Alpha-mannosidase (MAN2A2), Sus scrofa

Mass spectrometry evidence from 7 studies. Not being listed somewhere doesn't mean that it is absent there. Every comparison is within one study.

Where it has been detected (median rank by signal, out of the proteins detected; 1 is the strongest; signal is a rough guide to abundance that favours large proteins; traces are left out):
peripheral blood mononuclear cells — no. 140 of 2800 (1 study)
skeletal muscle — no. 420 of 3000 (1 study)
fermented sausage (Sus scrofa with Lactococcus lactis) — no. 610 of 1900 (1 study)
anterior pituitary cells — no. 2300 of 6400 (1 study)
pituitary gland — no. 2400 of 6400 (1 study)
longissimus dorsi muscle — no. 3300 of 5100 (1 study)
pancreatic ductal organoids — no. 5700 of 8300 (1 study)

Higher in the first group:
6 months vs 0 months old, large-body Lijiang pigs — longissimus dorsi muscle of large-body Lijiang pigs — 4× (n=3)
6 months vs 0 months old, small-body Lijiang pigs — longissimus dorsi muscle of small-body Lijiang pigs — 2.8× (n=3)